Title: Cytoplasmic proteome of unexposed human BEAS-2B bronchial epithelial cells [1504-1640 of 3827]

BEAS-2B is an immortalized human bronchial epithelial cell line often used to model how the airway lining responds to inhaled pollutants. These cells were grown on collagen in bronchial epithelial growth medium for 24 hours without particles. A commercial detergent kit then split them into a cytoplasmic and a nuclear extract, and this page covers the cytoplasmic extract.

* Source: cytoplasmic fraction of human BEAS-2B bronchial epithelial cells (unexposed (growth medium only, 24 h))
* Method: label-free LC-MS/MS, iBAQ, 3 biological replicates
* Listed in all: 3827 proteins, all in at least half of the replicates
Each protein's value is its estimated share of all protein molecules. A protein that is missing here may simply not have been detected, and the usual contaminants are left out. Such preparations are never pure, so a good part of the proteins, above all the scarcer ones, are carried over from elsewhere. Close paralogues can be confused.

1504. RANBP3; 58 ppm, known location: cytoplasm and nucleus
1505. SEC63; 58 ppm, known location: endoplasmic reticulum
1506. RIC8A; 58 ppm, known location: cytoplasm and cell cortex
1507. MPI; 58 ppm, known location: cytoplasm
1508. RTF1; 58 ppm, known location: nucleus and nucleoplasm
1509. PPP1R21; 58 ppm, known location: early endosome
1510. OSBP; 58 ppm, known location: cytoplasm and cytosol
1511. SUSD2; 58 ppm, known location: cell membrane
1512. PHAX; 58 ppm, known location: nucleus and nucleoplasm
1513. GMPPA; 57 ppm, known location: cytoplasm
1514. CTBP2; 57 ppm, known location: nucleus and synapse
1515. EPS8L2; 57 ppm, known location: cytoplasm and cell projection
1516. RBM12; 57 ppm, known location: nucleus
1517. BTF3L4; 57 ppm
1518. MRPL18; 57 ppm, known location: mitochondrion
1519. RBBP7; 57 ppm, known location: nucleus
1520. SNX17; 57 ppm, known location: cytoplasm and early endosome
1521. CFAP20; 57 ppm, known location: nucleus and cytoplasm
1522. HBS1L; 57 ppm, known location: cytoplasm
1523. TMEM128; 57 ppm, known location: membrane
1524. THEM6; 56 ppm, known location: secreted
1525. COMMD1; 56 ppm, known location: nucleus and cytoplasm
1526. BID; 56 ppm, known location: cytoplasm and mitochondrion
1527. NDUFA6; 56 ppm, known location: mitochondrion
1528. PC; 56 ppm, known location: mitochondrion
1529. GADD45GIP1; 56 ppm, known location: mitochondrion and nucleus
1530. ACSL4; 56 ppm, known location: mitochondrion and peroxisome
1531. PREP; 56 ppm, known location: cytoplasm
1532. IMPA1; 56 ppm, known location: cytoplasm
1533. ARFGAP2; 56 ppm, known location: cytoplasm and Golgi
1534. NNT; 56 ppm, known location: mitochondrion
1535. CHMP3; 56 ppm, known location: cytoplasm and cytosol
1536. PGM3; 56 ppm
1537. ETHE1; 55 ppm, known location: cytoplasm and nucleus
1538. LAMB1; 55 ppm, known location: secreted and extracellular space
1539. ILVBL; 55 ppm, known location: endoplasmic reticulum
1540. GRPEL1; 55 ppm, known location: mitochondrion
1541. PXN; 55 ppm, known location: cytoplasm and cytoskeleton
1542. PPP6R3; 55 ppm, known location: cytoplasm and nucleus
1543. PPID; 55 ppm, known location: cytoplasm and nucleus
1544. ASAH1; 55 ppm, known location: lysosome and secreted
1545. GMDS; 55 ppm
1546. TBCE; 55 ppm, known location: cytoplasm and cytoskeleton
1547. FAM114A1; 55 ppm, known location: cytoplasm
1548. HDHD5; 55 ppm
1549. MVK; 55 ppm, known location: cytoplasm and peroxisome
1550. AK3; 54 ppm, known location: mitochondrion
1551. PPT1; 54 ppm, known location: lysosome and secreted
1552. XPO5; 54 ppm, known location: nucleus and cytoplasm
1553. ERGIC3; 54 ppm, known location: endoplasmic reticulum and Golgi
1554. TPMT; 54 ppm, known location: cytoplasm
1555. EEA1; 54 ppm, known location: cytoplasm and early endosome membrane
1556. MGME1; 54 ppm, known location: mitochondrion
1557. MRTO4; 54 ppm, known location: nucleus and nucleolus
1558. SDC4; 54 ppm, known location: membrane and secreted
1559. NCAPG; 54 ppm, known location: nucleus and cytoplasm
1560. RAP2C/RAP2A; 54 ppm, known location: cytoplasm and recycling endosome membrane
1561. BCAT2; 54 ppm, known location: mitochondrion
1562. PYCR2; 54 ppm, known location: cytoplasm and mitochondrion
1563. ITPK1; 54 ppm
1564. PIN1; 54 ppm, known location: nucleus and cytoplasm
1565. DUSP3; 54 ppm, found in 2 of 3, known location: nucleus and cytoplasm
1566. CPPED1; 54 ppm, known location: cytoplasm
1567. NUDCD3; 54 ppm
1568. MRPL12; 54 ppm, known location: mitochondrion
1569. PIGS; 54 ppm, known location: endoplasmic reticulum
1570. CHRAC1; 54 ppm, known location: nucleus
1571. WASF2; 53 ppm, known location: cytoplasm and cytoskeleton
1572. RAB32; 53 ppm, known location: mitochondrion and cytoplasmic vesicle
1573. BET1; 53 ppm, known location: endoplasmic reticulum and Golgi
1574. EIF2B4; 53 ppm, known location: cytoplasm and cytosol
1575. BROX; 53 ppm, known location: nucleus
1576. PITPNA; 53 ppm, known location: cytoplasm and nucleus
1577. SACM1L; 53 ppm, known location: endoplasmic reticulum and Golgi
1578. PSMB8; 53 ppm, known location: cytoplasm and nucleus
1579. PPP1CB; 53 ppm, known location: cytoplasm and nucleus
1580. XRN2; 53 ppm, known location: nucleus and nucleolus
1581. FAR1; 53 ppm, known location: peroxisome
1582. LARS2; 53 ppm, known location: mitochondrion
1583. STK4; 53 ppm, known location: cytoplasm and nucleus
1584. GPX1; 53 ppm, found in 2 of 3, known location: cytoplasm and mitochondrion
1585. RAB12; 53 ppm, known location: recycling endosome membrane and lysosome
1586. LZIC; 53 ppm
1587. STAM2; 53 ppm, known location: cytoplasm and early endosome membrane
1588. HDGFL2; 53 ppm, known location: nucleus and cytoplasm
1589. SH3GLB2; 52 ppm, known location: cytoplasm
1590. CASP1; 52 ppm, known location: cytoplasm and cell membrane
1591. CSNK1A1/CSNK1A1L; 52 ppm, known location: cytoplasm and cytoskeleton
1592. MRPS35; 52 ppm, known location: mitochondrion
1593. GSTK1; 52 ppm, known location: peroxisome
1594. ZNF593; 52 ppm, found in 2 of 3, known location: nucleus and nucleolus
1595. SLC30A1; 52 ppm, known location: cell membrane and basolateral cell membrane
1596. ARL2BP; 52 ppm, known location: cytoplasm and mitochondrion
1597. NUP93; 52 ppm, known location: nucleus and nuclear pore complex
1598. TARDBP; 52 ppm, known location: nucleus and cytoplasm
1599. DNPEP; 52 ppm, known location: cytoplasm
1600. ECE1; 52 ppm, known location: cell membrane
1601. PDLIM5; 52 ppm, known location: postsynaptic density and presynapse
1602. NDUFA13; 52 ppm, known location: mitochondrion and nucleus
1603. CLPP; 52 ppm, known location: mitochondrion
1604. TNS3; 52 ppm, known location: cell junction and focal adhesion
1605. AP3D1; 52 ppm, known location: cytoplasm and Golgi
1606. UROD; 52 ppm, known location: cytoplasm and cytosol
1607. CIAPIN1; 51 ppm, known location: cytoplasm and nucleus
1608. ARHGEF1; 51 ppm, known location: cytoplasm and membrane
1609. HSPA4L; 51 ppm, known location: cytoplasm and nucleus
1610. IDH3B; 51 ppm, known location: mitochondrion
1611. MRPL47; 51 ppm, known location: mitochondrion
1612. DYNC1LI2; 51 ppm, known location: cytoplasm and cytoskeleton
1613. FLII; 51 ppm, known location: nucleus and cytoplasm
1614. UBXN4; 51 ppm, known location: endoplasmic reticulum and nucleus
1615. GRWD1; 50 ppm, known location: nucleus and nucleolus
1616. NIF3L1; 50 ppm, known location: cytoplasm and nucleus
1617. TNFAIP8; 50 ppm, known location: cytoplasm
1618. MRPS17; 50 ppm, found in 2 of 3, known location: mitochondrion
1619. LNPEP; 50 ppm, known location: cell membrane and secreted
1620. UBR7; 50 ppm
1621. THOP1; 50 ppm, known location: cytoplasm
1622. ARMC6; 50 ppm
1623. SH3GLB1; 50 ppm, known location: cytoplasm and Golgi
1624. TRA2B; 50 ppm, known location: nucleus
1625. OPA1; 50 ppm, known location: mitochondrion
1626. MRPL1; 50 ppm, known location: mitochondrion
1627. MRPL28; 50 ppm, known location: mitochondrion
1628. PAPOLA; 50 ppm, known location: cytoplasm and nucleus
1629. GNL1; 50 ppm
1630. IGF2R; 50 ppm, known location: Golgi and endosome membrane
1631. ACP2; 49 ppm, known location: lysosome
1632. KYAT3; 49 ppm
1633. SNRNP200; 49 ppm, known location: nucleus
1634. ITM2C; 49 ppm, known location: lysosome and cell membrane
1635. SEC13; 49 ppm, known location: cytoplasmic vesicle and copii-coated vesicle membrane
1636. DDX46; 49 ppm, known location: nucleus and cajal body
1637. MRPS9; 49 ppm, known location: mitochondrion
1638. PEPD; 49 ppm
1639. SEC23IP; 49 ppm, known location: cytoplasmic vesicle and copii-coated vesicle membrane
1640. MCCC2; 49 ppm, known location: mitochondrion